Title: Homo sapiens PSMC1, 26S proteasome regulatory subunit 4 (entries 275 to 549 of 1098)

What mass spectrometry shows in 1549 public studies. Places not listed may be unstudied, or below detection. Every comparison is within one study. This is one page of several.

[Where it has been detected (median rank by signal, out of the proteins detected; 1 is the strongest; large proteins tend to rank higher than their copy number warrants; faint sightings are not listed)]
- iPSC-derived myoblasts; no. 540 of 5700 (1 study)
- JeKo-1 cells; no. 530 of 5500 (1 study)
- fibroblasts (Homo sapiens with Murine respirovirus); no. 610 of 7300 (1 study)
- NT2 cells; no. 560 of 6100 (2 studies, 400 to 710)
- MDA-MB-231 cells; no. 460 of 4100 (40 studies, middle half 280 to 540)
- Huh7 cells; no. 580 of 6500 (14 studies, middle half 440 to 670)
- cultured adipocytes; no. 550 of 6000 (1 study)
- KG-1 cells; no. 560 of 6000 (1 study)
- IMR-90 cells; no. 620 of 7500 (1 study)
- K562 cells; no. 550 of 5900 (24 studies, middle half 390 to 640)
- DKFZ-BT40 cells; no. 540 of 5600 (1 study)
- neuroepithelial stem cells; no. 410 of 3200 (1 study)
- dermal microvascular endothelial cells; no. 590 of 6700 (2 studies, 350 to 820)
- pancreatic neuroendocrine neoplasm; no. 600 of 7000 (1 study)
- valve interstitial cells; no. 630 of 7600 (1 study)
- BT-20 cells; no. 560 of 6000 (2 studies, 430 to 690)
- LN-229 cells; no. 390 of 2900 (1 study)
- HCA2 fibroblasts; no. 320 of 2000 (1 study)
- KURAMOCHI cells; no. 520 of 5100 (1 study)
- embryo; no. 250 of 1200 (1 study)
- induced neurons; no. 560 of 5900 (5 studies, 350 to 920)
- HEK293 Flp-In cells; no. 670 of 8400 (1 study)
- THP-1 cells (Homo sapiens with Mycobacterium marinum); no. 400 of 3100 (1 study)
- PC-3 and PC-3M cells; no. 370 of 2600 (1 study)
- colorectal adenoma; no. 530 of 5200 (2 studies, 520 to 540)
- HGEK-16 gingival keratinocytes (Homo sapiens with Aggregatibacter actinomycetemcomitans); no. 420 of 3300 (1 study)
- RD cells; no. 640 of 7700 (2 studies, 400 to 890)
- SUIT-2.028 cells; no. 310 of 1700 (1 study)
- AC16 cells; no. 590 of 6500 (2 studies, 490 to 690)
- pancreatic duct-like organoids; no. 530 of 5200 (2 studies, 520 to 540)
- MO3.13 cells; no. 320 of 1800 (4 studies, 260 to 620)
- MCF7 cells; no. 470 of 4100 (38 studies, middle half 400 to 640)
- OCI-AML5 cells; no. 560 of 5900 (1 study)
- olfactory neuroepithelial cells; no. 400 of 2900 (1 study)
- Tig120 fibroblasts; no. 430 of 3500 (1 study)
- SK-HEP-1 cells; no. 450 of 3600 (1 study)
- coronary artery endothelial cells; no. 460 of 3900 (4 studies, 190 to 700)
- neurons; no. 560 of 5800 (1 study)
- MEG-01 cells; no. 640 of 7300 (2 studies, 580 to 690)
- U937 cells; no. 540 of 5400 (6 studies, 300 to 980)
- HFF-1 cells (Homo sapiens with Monkeypox virus); no. 410 of 3000 (1 study)
- Expi293F cells; no. 430 of 3400 (1 study)
- germinal vesicle oocytes; no. 580 of 6000 (1 study)
- A549-ACE2 cells (Homo sapiens with Severe acute respiratory syndrome coronavirus 2); no. 560 of 5700 (3 studies, 320 to 620)
- SET-2 cells; no. 570 of 5900 (1 study)
- MDA-MB-436 cells; no. 300 of 1600 (1 study)
- LNCaP AI cells; no. 610 of 6700 (1 study)
- HEK293 cells; no. 550 of 5400 (53 studies, middle half 440 to 690)
- HFF-1 cells; no. 510 of 4700 (4 studies, 360 to 660)
- HUVEC-CS cells; no. 580 of 5900 (1 study)
- B-ALL cells; no. 320 of 1800 (1 study)
- intervertebral disc; no. 280 of 1400 (1 study)
- coronary artery smooth muscle cells; no. 480 of 4000 (1 study)
- A549-ACE2 cells (Homo sapiens with Severe acute respiratory syndrome-related coronavirus); no. 570 of 5700 (1 study)
- A549-ACE2 cells; no. 570 of 5700 (3 studies, 320 to 600)
- Panc 10.05 cells; no. 560 of 5500 (1 study)
- N/TERT keratinocytes; no. 520 of 4700 (1 study)
- OCI-AML2 cells; no. 550 of 5200 (2 studies, 530 to 570)
- 22Rv1 cells; no. 540 of 5100 (9 studies, middle half 400 to 610)
- SNU-423 cells; no. 620 of 6600 (1 study)
- SKM-1 cells; no. 590 of 6000 (1 study)
- microglia; no. 650 of 7200 (1 study)
- MM.1S cells; no. 570 of 5600 (8 studies, middle half 450 to 790)
- RPE1 cells; no. 420 of 3000 (5 studies, 260 to 540)
- telencephalic organoids; no. 590 of 5900 (1 study)
- SF188 cells; no. 400 of 2800 (1 study)
- THP-1 cells; no. 510 of 4400 (19 studies, middle half 370 to 590)
- T47D cells; no. 500 of 4300 (8 studies, middle half 440 to 600)
- fibroblasts; no. 580 of 5700 (6 studies, 310 to 1000)
- TIG-3 cells; no. 630 of 6700 (1 study)
- HPDE cells; no. 390 of 2500 (1 study)
- ACHN cells; no. 450 of 3400 (1 study)
- organotypic epidermis; no. 630 of 6700 (1 study)
- brain organoids (Homo sapiens with Oropouche virus); no. 560 of 5200 (1 study)
- iPSC-derived midbrain dopaminergic neurons; no. 640 of 6800 (2 studies, 600 to 680)
- PLB-985 cells; no. 600 of 5900 (1 study)
- astrocytes; no. 490 of 4000 (3 studies, 460 to 680)
- iPSC-derived cardiomyocytes; no. 530 of 4600 (8 studies, middle half 480 to 630)
- T-REx-293 cells; no. 660 of 7100 (2 studies, 510 to 800)
- N/TERT-1 keratinocytes; no. 650 of 6900 (1 study)
- HGEK-16 gingival keratinocytes (Homo sapiens with Aggregatibacter aphrophilus); no. 450 of 3300 (1 study)
- CHLA-266 cells; no. 410 of 2700 (1 study)
- DLD-1 cells; no. 490 of 3800 (9 studies, middle half 450 to 560)
- MUTZ-3 cells; no. 510 of 4200 (1 study)
- double-positive cells; no. 600 of 5800 (1 study)
- ACH-3P cells; no. 400 of 2600 (1 study)
- astrocytes (Homo sapiens with Human immunodeficiency virus 1 with Severe acute respiratory syndrome coronavirus 2); no. 590 of 5600 (1 study)
- HepG2 cells; no. 610 of 5800 (21 studies, middle half 480 to 750)
- LM3 cells; no. 580 of 5300 (1 study)
- HMEC-1 cells; no. 460 of 3300 (1 study)
- endothelial colony forming cells; no. 730 of 8300 (1 study)
- astrocytes (Homo sapiens with Severe acute respiratory syndrome coronavirus 2); no. 600 of 5600 (1 study)
- LNCaP cells; no. 570 of 5000 (8 studies, middle half 490 to 640)
- H4 neuroglioma cells; no. 470 of 3500 (1 study)
- embryoid bodies; no. 680 of 7200 (1 study)
- MDA-MB-231-LM2 cells; no. 600 of 5600 (1 study)
- WaGa cells (Homo sapiens with Merkel cell polyomavirus); no. 520 of 4200 (1 study)
- oral squamous cell carcinoma; no. 550 of 4600 (1 study)
- cardiac microtissue; no. 460 of 3300 (1 study)
- MV4-11 cells; no. 640 of 6300 (6 studies, 390 to 720)
- activated CD4+ T cells; no. 480 of 3400 (1 study)
- HD-MB03 cells; no. 530 of 4300 (2 studies, 430 to 640)
- Hs 578T cells; no. 610 of 5600 (2 studies, 540 to 690)
- A549 cells (Homo sapiens with Influenza A virus); no. 690 of 7100 (4 studies, 480 to 780)
- EOL-1 cells; no. 630 of 5900 (1 study)
- granulosa cells; no. 520 of 4000 (4 studies, 440 to 1000)
- enteroids; no. 650 of 6300 (1 study)
- MOLM-13 cells; no. 570 of 4800 (4 studies, 400 to 600)
- HGEK-16 gingival keratinocytes; no. 460 of 3100 (1 study)
- PL-21 cells; no. 620 of 5700 (1 study)
- HGEK-16 gingival keratinocytes (Homo sapiens with Aggregatibacter aphrophilus with Aggregatibacter actinomycetemcomitans); no. 470 of 3300 (1 study)
- 2102Ep cells; no. 460 of 3200 (1 study)
- synovial membrane; no. 690 of 7000 (1 study)
- reticulocytes; no. 280 of 1200 (1 study)
- UPMM3 cells; no. 470 of 3200 (1 study)
- RPMI-8226 cells; no. 580 of 4900 (3 studies, 210 to 730)
- OVCAR-8 cells; no. 640 of 6000 (3 studies, 270 to 1000)
- iPSC-derived astrocytes; no. 680 of 6800 (4 studies, 480 to 1500)
- pancreatic β-like cell spheroids; no. 400 of 2400 (1 study)
- pancreatic stellate cells; no. 420 of 2600 (2 studies, 290 to 550)
- HPAC cells; no. 400 of 2400 (3 studies, 380 to 650)
- HT-29 cells; no. 700 of 7100 (6 studies, 460 to 2300)
- NB4 cells; no. 580 of 4900 (2 studies, 580 to 590)
- hematopoietic stem cells; no. 490 of 3500 (1 study)
- myoblasts (Homo sapiens with Zika virus); no. 480 of 3300 (1 study)
- red blood cells; no. 210 of 650 (6 studies, 160 to 300)
- RS4;11 cells; no. 640 of 5800 (1 study)
- KARPAS-45 cells; no. 480 of 3400 (1 study)
- ECRF24 cells; no. 480 of 3300 (1 study)
- SUIT-2 cells; no. 400 of 2300 (2 studies, 390 to 410)
- MelJuSo cells; no. 600 of 5000 (2 studies, 520 to 670)
- cardiac fibroblasts; no. 480 of 3200 (2 studies, 420 to 530)
- right atrium; no. 610 of 5200 (2 studies, 470 to 740)
- skin fibroblasts; no. 530 of 3900 (10 studies, middle half 470 to 640)
- imBMEP-A cells; no. 500 of 3500 (1 study)
- adipocytes; no. 520 of 3700 (2 studies, 400 to 630)
- intestinal epithelial cell monolayers; no. 630 of 5500 (1 study)
- lung microvascular endothelial cells; no. 580 of 4600 (1 study)
- HaCaT cells (Homo sapiens with Human alphaherpesvirus 1); no. 650 of 5800 (1 study)
- liver sinusoidal endothelial cells; no. 700 of 6800 (1 study)
- CCRF-CEM cells; no. 520 of 3600 (1 study)
- VL-17A cells; no. 670 of 6100 (1 study)
- epidermis of skin equivalent; no. 520 of 3700 (1 study)
- H4 cells; no. 610 of 5100 (1 study)
- HEK293T cells; no. 600 of 4900 (49 studies, middle half 440 to 740)
- iPSC-derived retinal pigment epithelium; no. 750 of 7600 (1 study)
- HFFF2 cells; no. 700 of 6700 (1 study)
- bone marrow stromal cells; no. 460 of 2800 (2 studies, 390 to 520)
- BT40 cells; no. 580 of 4600 (1 study)
- NCI-H660 cells; no. 840 of 9500 (1 study)
- iPSC-derived cardiomyocyte differentiation culture; no. 570 of 4400 (1 study)
- KMS-34 cells; no. 590 of 4700 (1 study)
- triple-negative breast cancer cells; no. 410 of 2300 (1 study)
- SW620 cells; no. 620 of 5000 (6 studies, 420 to 820)
- 2-cell embryo; no. 680 of 6100 (1 study)
- ML-2 cells; no. 660 of 5800 (1 study)
- OE19 cells; no. 500 of 3200 (1 study)
- THP-1 macrophages; no. 550 of 4000 (10 studies, middle half 520 to 680)
- interventricular septum; no. 640 of 5400 (1 study)
- SUM159PT cells; no. 650 of 5600 (6 studies, 320 to 880)
- AML cells; no. 680 of 6000 (3 studies, 630 to 890)
- NCI-H292 cells; no. 400 of 2000 (1 study)
- kidney tubules; no. 620 of 5000 (1 study)
- BT-474 cells; no. 680 of 5800 (4 studies, 500 to 960)
- HL-60 cells; no. 600 of 4600 (6 studies, 350 to 1500)
- neural progenitor cells; no. 670 of 5700 (5 studies, 600 to 740)
- RCC4 cells; no. 710 of 6300 (1 study)
- HK-2 cells; no. 600 of 4600 (2 studies, 400 to 800)
- lung tumor; no. 610 of 4700 (5 studies, 340 to 980)
- dental pulp stem cells; no. 590 of 4400 (1 study)
- ovarian tumor; no. 760 of 7300 (3 studies, 700 to 830)
- 451Lu cells; no. 560 of 4000 (1 study)
- keratinocytes; no. 570 of 4100 (6 studies, 460 to 650)
- HBEC3-KT cells; no. 610 of 4600 (1 study)
- HSMM-C3 cells; no. 580 of 4100 (1 study)
- HCC38 cells; no. 280 of 960 (1 study)
- bronchial epithelial cells; no. 540 of 3700 (3 studies, 480 to 870)
- leukemic stem/progenitor cells; no. 790 of 7800 (1 study)
- PEER cells; no. 520 of 3400 (1 study)
- blastocyst; no. 680 of 5800 (1 study)
- differentiated neurons; no. 510 of 3200 (1 study)
- MEL202 R625G-DEG cells; no. 800 of 7900 (1 study)
- ChiPS4 cells; no. 560 of 3900 (1 study)
- U-87 MG cells; no. 650 of 5200 (4 studies, 320 to 1000)
- THP-1 macrophages (Homo sapiens with Vaccinia virus); no. 780 of 7200 (1 study)
- PeTa cells; no. 550 of 3700 (1 study)
- stem cell-derived cardiomyocyte aggregates; no. 580 of 4000 (1 study)
- UPMM2 cells; no. 500 of 3000 (1 study)
- gingival fibroblasts (Homo sapiens with Human alphaherpesvirus 1); no. 660 of 5200 (1 study)
- mobilized peripheral blood CD34+ cells; no. 840 of 8300 (1 study)
- HPNE cells; no. 650 of 4900 (1 study)
- MDA-MB-468 cells; no. 690 of 5600 (5 studies, 390 to 850)
- THP-1 cells (Homo sapiens with Semliki Forest virus); no. 650 of 4900 (1 study)
- LOUCY cells; no. 560 of 3600 (1 study)
- colon organoids; no. 540 of 3300 (3 studies, 310 to 720)
- H441 cells; no. 810 of 7600 (3 studies, 560 to 950)
- Huh1 cells; no. 710 of 5900 (2 studies, 520 to 900)
- H460 cells; no. 640 of 4800 (2 studies, 600 to 680)
- AML blasts; no. 710 of 5800 (2 studies, 410 to 1000)
- iPSC-derived midbrain progenitor cells; no. 760 of 6700 (1 study)
- PANC-1 and stellate cell co-culture; no. 440 of 2200 (1 study)
- pancreatic islets; no. 640 of 4700 (3 studies, 120 to 1000)
- colorectal cancer organoids; no. 740 of 6200 (3 studies, 300 to 880)
- 3D bone model; no. 540 of 3300 (1 study)
- mesangial cells; no. 770 of 6800 (1 study)
- umbilical vein endothelial cells; no. 600 of 4100 (6 studies, 520 to 900)
- OMM2.3 cells; no. 540 of 3300 (1 study)
- trophectoderm stem cells; no. 520 of 3000 (1 study)
- vertebra bone marrow; no. 700 of 5400 (1 study)
- breast tumor; no. 610 of 4100 (7 studies, 340 to 920)
- sperm; no. 490 of 2600 (9 studies, middle half 290 to 520)
- SNU-387 cells; no. 760 of 6300 (2 studies, 560 to 960)
- lymphoblastoid cells; no. 580 of 3600 (2 studies, 480 to 670)
- Caki-1 cells; no. 450 of 2200 (3 studies, 360 to 600)
- maternal-fetal contact region; no. 330 of 1200 (1 study)
- pheochromocytoma cells; no. 580 of 3600 (1 study)
- BT12 cells; no. 470 of 2400 (1 study)
- intestinal organoid monolayers (Homo sapiens with microbial community); no. 770 of 6300 (1 study)
- HMC3 cells; no. 870 of 8100 (2 studies, 700 to 1000)
- kidney tubulointerstitium; no. 800 of 6800 (1 study)
- LUHMES cells; no. 670 of 4700 (2 studies, 520 to 820)
- CD8+ CAR-T cells; no. 780 of 6400 (1 study)
- bone marrow stromal stem cells; no. 590 of 3700 (1 study)
- MCF10A cells; no. 570 of 3400 (11 studies, middle half 470 to 830)
- pleura; no. 730 of 5500 (1 study)
- head and neck squamous cell carcinoma tumor; no. 940 of 9200 (1 study)
- Burkitt lymphoma tumor; no. 690 of 4900 (1 study)
- OCI-AML3 cells; no. 650 of 4300 (3 studies, 580 to 870)
- induced hepatocytes; no. 760 of 5900 (1 study)
- LGG275 astrocytoma cells; no. 720 of 5300 (1 study)
- HSB-2 cells; no. 570 of 3300 (1 study)
- induced regulatory T cells; no. 590 of 3500 (1 study)
- dermal fibroblasts; no. 730 of 5300 (10 studies, middle half 570 to 860)
- myospheres; no. 500 of 2500 (1 study)
- 92-1 cells; no. 540 of 2900 (1 study)
- SW48 cells; no. 580 of 3400 (1 study)
- peripheral blood mononuclear cells; no. 770 of 5900 (5 studies, 740 to 910)
- Kasumi-1 cells; no. 670 of 4500 (3 studies, 510 to 750)
- HCC827 cells; no. 680 of 4500 (2 studies, 190 to 1200)
- OMM2.5 cells; no. 580 of 3400 (1 study)
- blood; no. 310 of 950 (3 studies, 110 to 440)
- SGBS preadipocytes; no. 520 of 2600 (1 study)
- iPSC-derived endothelial cells; no. 830 of 6700 (1 study)
- Hep3B2.1-7 cells; no. 820 of 6600 (1 study)
- foreskin fibroblasts; no. 550 of 3000 (3 studies, 540 to 650)
- MOLT-16 cells; no. 590 of 3400 (1 study)
- DKFZ-BT66 cells; no. 770 of 5700 (1 study)
- articular chondrocytes; no. 860 of 7200 (1 study)
- memory T cells; no. 760 of 5500 (1 study)
- SNU-475 cells; no. 330 of 1000 (1 study)
- HFE cells; no. 420 of 1700 (1 study)
- macrophages; no. 620 of 3600 (2 studies, 440 to 790)
- 786-O cells; no. 410 of 1600 (3 studies, 360 to 490)
- iPSC-derived macrophages; no. 690 of 4500 (4 studies, 580 to 1000)
- BPH1 cells; no. 410 of 1600 (1 study)
- WPMY-1 cells; no. 570 of 3100 (1 study)
- skeletal muscle myotubes; no. 600 of 3400 (2 studies, 500 to 700)
- P12-ICHIKAWA cells; no. 600 of 3300 (1 study)
- intermediate monocytes; no. 660 of 4100 (1 study)
- hepatic progenitor cells; no. 600 of 3400 (1 study)
- BxPC-3 cells; no. 600 of 3300 (3 studies, 330 to 600)
- HPB-ALL cells; no. 590 of 3200 (1 study)
- SW1710 cells; no. 520 of 2500 (1 study)
- left atrium; no. 760 of 5300 (1 study)
- UPMD2 cells; no. 590 of 3200 (1 study)
- type 2 skeletal muscle fibers; no. 460 of 1900 (1 study)
- Caco-2 cells; no. 700 of 4500 (7 studies, 360 to 1500)
- bone marrow mesenchymal stromal cells; no. 730 of 4800 (2 studies, 510 to 950)
- adrenal gland; no. 840 of 6300 (3 studies, 520 to 1300)
- pelvis bone marrow; no. 780 of 5500 (1 study)
- UMRC-2 cells; no. 520 of 2400 (1 study)
- HPAF-II cells; no. 660 of 3800 (2 studies, 410 to 900)
- myoblasts; no. 550 of 2700 (2 studies, 490 to 610)
- HEK293A cells; no. 700 of 4400 (1 study)
- Hs68 cells; no. 360 of 1200 (1 study)